Title: Danio rerio si:dkey-125i10.3 (Si:dkey-125i10.3)

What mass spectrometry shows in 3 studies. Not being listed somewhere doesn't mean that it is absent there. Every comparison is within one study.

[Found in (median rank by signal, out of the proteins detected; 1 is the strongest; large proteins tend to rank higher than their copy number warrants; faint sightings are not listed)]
• larval trunk — #1700 of 5700 (1 study)
• larva — #3400 of 6000 (1 study)
• embryo — #4300 of 7700 (1 study)